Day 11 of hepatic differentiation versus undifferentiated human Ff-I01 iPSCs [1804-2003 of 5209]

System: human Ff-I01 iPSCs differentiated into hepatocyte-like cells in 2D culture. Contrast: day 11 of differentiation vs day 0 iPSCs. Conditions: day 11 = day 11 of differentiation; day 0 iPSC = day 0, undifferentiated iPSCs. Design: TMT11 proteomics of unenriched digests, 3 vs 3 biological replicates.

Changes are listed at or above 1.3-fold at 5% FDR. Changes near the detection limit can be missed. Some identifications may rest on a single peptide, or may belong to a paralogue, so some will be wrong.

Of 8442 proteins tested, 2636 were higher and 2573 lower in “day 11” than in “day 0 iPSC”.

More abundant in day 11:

| Gene | Protein id | Name | Factor |
| --- | --- | --- | --- |
| RREB1 | Q92766 | Ras-responsive element-binding protein 1 | 2.9-fold |
| ZNF613 | Q6PF04 | Zinc finger protein 613 | 2.9-fold |
| TSPAN31 | F8VW54 | Tetraspanin-31 | 2.9-fold |
| ARL6IP6 | Q8N6S5 | ADP-ribosylation factor-like protein 6-interacting protein 6 | 2.9-fold |
| ZNF708 | P17019 | Zinc finger protein 708 | 2.9-fold |
| FAM241B | Q96D05 | Protein FAM241B | 2.9-fold |
| DKFZp566H1924 | Q9UFM8 | Neuroplastin | 2.9-fold |
| ABCB6 | Q9NP58 | ATP-binding cassette sub-family B member 6 | 2.9-fold |
| ACSF2 | Q96CM8 | Medium-chain acyl-CoA ligase ACSF2, mitochondrial | 2.9-fold |
| SLC27A2 | O14975 | Long-chain fatty acid transport protein 2 | 2.9-fold |
| PLEKHG5 | O94827 | Pleckstrin homology domain-containing family G member 5 | 2.9-fold |
| UGT3A2 | Q3SY77 | UDP-glucuronosyltransferase 3A2 | 2.9-fold |
| AMOT | Q4VCS5 | Angiomotin | 2.9-fold |
| CTAGE5 | G3V599 | cTAGE family member 5 | 2.9-fold |
| GPC1 | P35052 | Glypican-1 | 2.9-fold |
| TMEM35B | Q8NCS4 | Transmembrane protein 35B | 2.9-fold |
| TMEM131 | Q92545 | Transmembrane protein 131 | 2.9-fold |
| ZHX3 | H0Y6F5 | Zinc fingers and homeoboxes protein 3 | 2.9-fold |
| TMED9 | Q9BVK6 | Transmembrane emp24 domain-containing protein 9 | 2.9-fold |
| SLC25A42 | Q86VD7 | Mitochondrial coenzyme A transporter SLC25A42 | 2.9-fold |
| ENTPD4 | Q9Y227 | Ectonucleoside triphosphate diphosphohydrolase 4 | 2.9-fold |
| GAPDHS | O14556 | Glyceraldehyde-3-phosphate dehydrogenase, testis-specific | 2.8-fold |
| TMEM63B | H3BLW6 | CSC1-like protein 2 | 2.8-fold |
| GRAMD1A | Q96CP6 | Protein Aster-A | 2.8-fold |
| ERGIC2 | Q96RQ1 | Endoplasmic reticulum-Golgi intermediate compartment protein 2 | 2.8-fold |
| SIL1 | Q9H173 | Nucleotide exchange factor SIL1 | 2.8-fold |
| ATP2A2 | P16615 | Sarcoplasmic/endoplasmic reticulum calcium ATPase 2 | 2.8-fold |
| SEC11A | H0YNG3 | Signal peptidase complex catalytic subunit SEC11 | 2.8-fold |
| CHP1 | Q99653 | Calcineurin B homologous protein 1 | 2.8-fold |
| SARAF | E5RHW0 | Store-operated calcium entry-associated regulatory factor | 2.8-fold |
| ABCB10 | Q9NRK6 | ATP-binding cassette sub-family B member 10, mitochondrial | 2.8-fold |
| RHBDF2 | Q6PJF5 | Inactive rhomboid protein 2 | 2.8-fold |
| FUCA2 | Q9BTY2 | Plasma alpha-L-fucosidase | 2.8-fold |
| TM9SF4 | Q92544 | Transmembrane 9 superfamily member 4 | 2.8-fold |
| ARMCX3 | Q9UH62 | Armadillo repeat-containing X-linked protein 3 | 2.8-fold |
| NOL3 | H3BM67 | Nucleolar protein 3 | 2.8-fold |
| CRELD2 | Q6UXH1 | Protein disulfide isomerase CRELD2 | 2.8-fold |
| SERF2 | P84101 | Small EDRK-rich factor 2 | 2.8-fold |
| PIGQ | Q9BRB3 | Phosphatidylinositol N-acetylglucosaminyltransferase subunit Q | 2.8-fold |
| FGF17 | O60258 | Fibroblast growth factor 17 | 2.8-fold |
| ZBTB17 | Q13105 | Zinc finger and BTB domain-containing protein 17 | 2.8-fold |
| PLOD1 | Q02809 | Procollagen-lysine,2-oxoglutarate 5-dioxygenase 1 | 2.8-fold |
| ANKRD46 | J3KP26 | Ankyrin repeat domain-containing protein 46 | 2.8-fold |
| HIP1R | O75146 | Huntingtin-interacting protein 1-related protein | 2.8-fold |
| ITGAV | P06756 | Integrin alpha-V | 2.8-fold |
| EMC4 | Q5J8M3 | ER membrane protein complex subunit 4 | 2.8-fold |
| COMTD1 | Q86VU5 | Catechol O-methyltransferase domain-containing protein 1 | 2.8-fold |
| CREB3L2 | Q70SY1 | Cyclic AMP-responsive element-binding protein 3-like protein 2 | 2.8-fold |
| GOLT1B | G3V1U5 | Vesicle transport protein GOT1B | 2.8-fold |
| DPYS | Q14117 | Dihydropyrimidinase | 2.8-fold |
| CLCN2 | P51788 | Chloride channel protein 2 | 2.8-fold |
| LIPC | P11150 | Hepatic triacylglycerol lipase | 2.8-fold |
| SAP30L | Q9HAJ7 | Histone deacetylase complex subunit SAP30L | 2.8-fold |
| HERPUD2 | Q9BSE4 | Homocysteine-responsive endoplasmic reticulum-resident ubiquitin-like domain member 2 protein | 2.8-fold |
| TRPV4 | Q9HBA0 | Transient receptor potential cation channel subfamily V member 4 | 2.8-fold |
| KYNU | Q16719 | Kynureninase | 2.8-fold |
| MAN1A1 | P33908 | Mannosyl-oligosaccharide 1,2-alpha-mannosidase IA | 2.8-fold |
| FAF2 | Q96CS3 | FAS-associated factor 2 | 2.8-fold |
| FER1L4 | A9Z1Z3 | Fer-1-like protein 4 | 2.8-fold |
| RDH11 | Q8TC12 | Retinol dehydrogenase 11 | 2.8-fold |
| ZNF189 | O75820 | Zinc finger protein 189 | 2.8-fold |
| GAMT | Q14353 | Guanidinoacetate N-methyltransferase | 2.8-fold |
| PDZD8 | Q8NEN9 | PDZ domain-containing protein 8 | 2.8-fold |
| CLN5 | O75503 | Bis(monoacylglycero)phosphate synthase CLN5 | 2.8-fold |
| ZBTB40 | Q9NUA8 | Zinc finger and BTB domain-containing protein 40 | 2.8-fold |
| TPST1 | O60507 | Protein-tyrosine sulfotransferase 1 | 2.8-fold |
| HS2ST1 | Q7LGA3 | Heparan sulfate 2-O-sulfotransferase 1 | 2.8-fold |
| FAM8A1 | Q9UBU6 | Protein FAM8A1 | 2.8-fold |
| NAT14 | Q8WUY8 | Probable N-acetyltransferase 14 | 2.8-fold |
| TMEM43 | Q9BTV4 | Transmembrane protein 43 | 2.8-fold |
| GNG12 | Q9UBI6 | Guanine nucleotide-binding protein G(I)/G(S)/G(O) subunit gamma-12 | 2.8-fold |
| VAPA | Q9P0L0 | Vesicle-associated membrane protein-associated protein A | 2.8-fold |
| TMEM184C | Q9NVA4 | Transmembrane protein 184C | 2.7-fold |
| SVIL | O95425 | Supervillin | 2.7-fold |
| B4GAT1 | O43505 | Beta-1,4-glucuronyltransferase 1 | 2.7-fold |
| ATP6V0D2 | Q8N8Y2 | V-type proton ATPase subunit d 2 | 2.7-fold |
| BIN3 | Q9NQY0 | Bridging integrator 3 | 2.7-fold |
| KDM6B | O15054 | Lysine-specific demethylase 6B | 2.7-fold |
| PNPLA8 | J3KPL1 | Calcium-independent phospholipase A2-gamma | 2.7-fold |
| MBOAT7 | Q96N66 | Membrane-bound acylglycerophosphatidylinositol O-acyltransferase MBOAT7 | 2.7-fold |
| TMCO3 | Q6UWJ1 | Transmembrane and coiled-coil domain-containing protein 3 | 2.7-fold |
| RGN | Q15493 | Regucalcin | 2.7-fold |
| SOX17 | Q9H6I2 | Transcription factor SOX-17 | 2.7-fold |
| FADS2 | O95864 | Acyl-CoA 6-desaturase | 2.7-fold |
| LACTB | P83111 | Serine beta-lactamase-like protein LACTB, mitochondrial | 2.7-fold |
| EGFL7 | Q9UHF1 | Epidermal growth factor-like protein 7 | 2.7-fold |
| YIF1A | E9PIZ0 | Protein YIF1A | 2.7-fold |
| DNAJC1 | Q96KC8 | DnaJ homolog subfamily C member 1 | 2.7-fold |
| TMEM147 | A8MU21 | Transmembrane protein 147 | 2.7-fold |
| CTDSP1 | Q9GZU7 | Carboxy-terminal domain RNA polymerase II polypeptide A small phosphatase 1 | 2.7-fold |
| GPAA1 | O43292 | GPI-anchor transamidase component GPAA1 | 2.7-fold |
| GREB1L | Q9C091 | GREB1-like protein | 2.7-fold |
| ATXN7 | O15265 | Ataxin-7 | 2.7-fold |
| EIF2AK3 | Q9NZJ5 | Eukaryotic translation initiation factor 2-alpha kinase 3 | 2.7-fold |
| SPCS2 | Q15005 | Signal peptidase complex subunit 2 | 2.7-fold |
| FRAS1 | Q86XX4 | Extracellular matrix organizing protein FRAS1 | 2.7-fold |
| CCDC47 | Q96A33 | PAT complex subunit CCDC47 | 2.7-fold |
| NEO1 | Q92859 | Neogenin | 2.7-fold |
| SEC22A | C9JRY4 | Vesicle-trafficking protein SEC22a | 2.7-fold |
| DLK1 | P80370 | Protein delta homolog 1 | 2.7-fold |

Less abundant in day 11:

| Gene | Protein id | Protein | Factor |
| --- | --- | --- | --- |
| ANAPC7 | Q9UJX3 | Anaphase-promoting complex subunit 7 | 2.4-fold |
| EIF1B | O60739 | Eukaryotic translation initiation factor 1b | 2.4-fold |
| COPS8 | E9PGT6 | COP9 signalosome complex subunit 8 | 2.4-fold |
| TXNDC17 | Q9BRA2 | Thioredoxin domain-containing protein 17 | 2.4-fold |
| PRNPIP | B4DEX5 | ERI1 exoribonuclease 3 | 2.4-fold |
| CA14 | Q9ULX7 | Carbonic anhydrase 14 | 2.4-fold |
| ACYP1 | P07311 | Acylphosphatase-1 | 2.4-fold |
| RPS16 | P62249 | Small ribosomal subunit protein uS9 | 2.4-fold |
| METTL13 | B4E2X3 | Methyltransferase-like protein 13 | 2.4-fold |
| SPDL1 | Q96EA4 | Protein Spindly | 2.4-fold |
| WDR12 | Q9GZL7 | Ribosome biogenesis protein WDR12 | 2.4-fold |
| KNL1 | Q8NG31 | Outer kinetochore KNL1 complex subunit KNL1 | 2.4-fold |
| ETAA1 | Q9NY74 | Ewing's tumor-associated antigen 1 | 2.4-fold |
| CCBL1 | B7Z4W5 | Kynurenine--oxoglutarate transaminase 1 | 2.4-fold |
| ADH5 | P11766 | Alcohol dehydrogenase class-3 | 2.4-fold |
| PITPNB | P48739 | Phosphatidylinositol transfer protein beta isoform | 2.4-fold |
| ARK2N | Q96B23 | Protein ARK2N | 2.4-fold |
| APOBEC3C | Q9NRW3 | DNA dC->dU-editing enzyme APOBEC-3C | 2.4-fold |
| LIMK2 | B5MC51 | LIM domain kinase 2 | 2.4-fold |
| LRRC42 | Q9Y546 | Leucine-rich repeat-containing protein 42 | 2.4-fold |
| ABI2 | E7EW77 | Abl interactor 2 | 2.4-fold |
| SIRT5 | Q9NXA8 | NAD-dependent protein deacylase sirtuin-5, mitochondrial | 2.4-fold |
| GEMIN4 | I3L2C7 | Gem-associated protein 4 | 2.4-fold |
| SLC7A2 | P52569 | Cationic amino acid transporter 2 | 2.4-fold |
| CSDE1 | O75534 | Cold shock domain-containing protein E1 | 2.4-fold |
| NET1 | Q7Z628 | Neuroepithelial cell-transforming gene 1 protein | 2.4-fold |
| CSRP2 | F8VW96 | Cysteine and glycine-rich protein 2 | 2.4-fold |
| UBA3 | Q8TBC4 | NEDD8-activating enzyme E1 catalytic subunit | 2.4-fold |
| SCLY | Q96I15 | Selenocysteine lyase | 2.4-fold |
| TELO2 | Q9Y4R8 | Telomere length regulation protein TEL2 homolog | 2.4-fold |
| CDCA3 | F5GX58 | Cell division cycle-associated protein 3 | 2.4-fold |
| GNAZ | P19086 | Guanine nucleotide-binding protein G(z) subunit alpha | 2.4-fold |
| SIPA1 | F6RY50 | Signal-induced proliferation-associated protein 1 | 2.4-fold |
| TBC1D2B | Q9UPU7 | TBC1 domain family member 2B | 2.4-fold |
| HEBP1 | Q9NRV9 | Heme-binding protein 1 | 2.4-fold |
| KATNB1 | Q9BVA0 | Katanin p80 WD40 repeat-containing subunit B1 | 2.4-fold |
| UBE2Q1 | Q7Z7E8 | Ubiquitin-conjugating enzyme E2 Q1 | 2.4-fold |
| PSMD10 | O75832 | 26S proteasome non-ATPase regulatory subunit 10 | 2.4-fold |
| PSME3IP1 | Q9GZU8 | PSME3-interacting protein | 2.4-fold |
| EIF4A1 | P60842 | Eukaryotic initiation factor 4A-I | 2.4-fold |
| MKI67 | P46013 | Proliferation marker protein Ki-67 | 2.4-fold |
| FANCA | H3BRT6 | Fanconi anemia group A protein | 2.4-fold |
| IPO8 | O15397 | Importin-8 | 2.4-fold |
| UBE2K | P61086 | Ubiquitin-conjugating enzyme E2 K | 2.4-fold |
| FBXO30 | Q8TB52 | F-box only protein 30 | 2.4-fold |
| ECHDC3 | Q96DC8 | Enoyl-CoA hydratase domain-containing protein 3, mitochondrial | 2.4-fold |
| SIRT1 | Q96EB6 | NAD-dependent protein deacetylase sirtuin-1 | 2.4-fold |
| FIRRM | Q9NSG2 | FIGNL1-interacting regulator of recombination and mitosis | 2.4-fold |
| SAE1 | Q9UBE0 | SUMO-activating enzyme subunit 1 | 2.4-fold |
| GMPR2 | H0YMB3 | GMP reductase | 2.4-fold |
| GCA | H7BXD5 | Grancalcin | 2.4-fold |
| CCDC77 | Q9BR77 | Coiled-coil domain-containing protein 77 | 2.4-fold |
| WRAP73 | Q9P2S5 | WD repeat-containing protein WRAP73 | 2.4-fold |
| DPP3 | Q9NY33 | Dipeptidyl peptidase 3 | 2.4-fold |
| SRPK1 | Q96SB4 | SRSF protein kinase 1 | 2.4-fold |
| MSH6 | P52701 | DNA mismatch repair protein Msh6 | 2.4-fold |
| PPM1G | O15355 | Protein phosphatase 1G | 2.4-fold |
| PPA1 | Q15181 | Inorganic pyrophosphatase | 2.4-fold |
| UBA2 | Q9UBT2 | SUMO-activating enzyme subunit 2 | 2.4-fold |
| ATRIP | Q8WXE1 | ATR-interacting protein | 2.4-fold |
| ANAPC13 | Q9BS18 | Anaphase-promoting complex subunit 13 | 2.4-fold |
| GCLM | P48507 | Glutamate--cysteine ligase regulatory subunit | 2.4-fold |
| KPNB1 | Q14974 | Importin subunit beta-1 | 2.4-fold |
| USP25 | Q9UHP3 | Ubiquitin carboxyl-terminal hydrolase 25 | 2.4-fold |
| SNCA | E7EPV7 | Alpha-synuclein | 2.4-fold |
| KNSTRN | Q9Y448 | Small kinetochore-associated protein | 2.3-fold |
| MUTYH | Q9UIF7 | Adenine DNA glycosylase | 2.3-fold |
| HSP90AA1 | P07900 | Heat shock protein HSP 90-alpha | 2.3-fold |
| SMAP | O00193 | Small acidic protein | 2.3-fold |
| SDSL | Q96GA7 | Serine dehydratase-like | 2.3-fold |
| RIF1 | Q5UIP0 | Telomere-associated protein RIF1 | 2.3-fold |
| CCT8 | P50990 | T-complex protein 1 subunit theta | 2.3-fold |
| ANTXR1 | Q9H6X2 | Anthrax toxin receptor 1 | 2.3-fold |
| BZW2 | E7ETZ4 | Basic leucine zipper and W2 domain-containing protein 2 | 2.3-fold |
| MYO1E | Q12965 | Unconventional myosin-Ie | 2.3-fold |
| TONSL | Q96HA7 | Tonsoku-like protein | 2.3-fold |
| RPA2 | P15927 | Replication protein A 32 kDa subunit | 2.3-fold |
| ANKRD28 | O15084 | Serine/threonine-protein phosphatase 6 regulatory ankyrin repeat subunit A | 2.3-fold |
| PIH1D1 | Q9NWS0 | PIH1 domain-containing protein 1 | 2.3-fold |
| PDXP | Q96GD0 | Chronophin | 2.3-fold |
| ANAPC1 | Q9H1A4 | Anaphase-promoting complex subunit 1 | 2.3-fold |
| RUVBL1 | Q9Y265 | RuvB-like 1 | 2.3-fold |
| CASTOR2 | A6NHX0 | Cytosolic arginine sensor for mTORC1 subunit 2 | 2.3-fold |
| TGIF1 | Q15583 | Homeobox protein TGIF1 | 2.3-fold |
| PNP | P00491 | Purine nucleoside phosphorylase | 2.3-fold |
| RPAP2 | Q8IXW5 | Putative RNA polymerase II subunit B1 CTD phosphatase RPAP2 | 2.3-fold |
| DUS3L | Q96G46 | tRNA-dihydrouridine(47) synthase [NAD(P)(+)]-like | 2.3-fold |
| ALDH1B1 | P30837 | Aldehyde dehydrogenase X, mitochondrial | 2.3-fold |
| UBE2A | P49459 | Ubiquitin-conjugating enzyme E2 A | 2.3-fold |
| SPINDOC | Q9BUA3 | Spindlin interactor and repressor of chromatin-binding protein | 2.3-fold |
| IRGQ | Q8WZA9 | Immunity-related GTPase family Q protein | 2.3-fold |
| EIF3M | Q7L2H7 | Eukaryotic translation initiation factor 3 subunit M | 2.3-fold |
| CD200 | P41217 | OX-2 membrane glycoprotein | 2.3-fold |
| GPRASP2 | Q96D09 | G-protein coupled receptor-associated sorting protein 2 | 2.3-fold |
| CCDC43 | Q86WV7 | Coiled-coil domain-containing protein 43 | 2.3-fold |
| PPP2CB | P62714 | Serine/threonine-protein phosphatase 2A catalytic subunit beta isoform | 2.3-fold |
| TPP2 | Q5VZU9 | Tripeptidyl-peptidase 2 | 2.3-fold |
| CHURC1-FNTB | B4DL54 | Protein farnesyltransferase subunit beta | 2.3-fold |
| NFYC | Q13952 | Nuclear transcription factor Y subunit gamma | 2.3-fold |
| ASL | P04424 | Argininosuccinate lyase | 2.3-fold |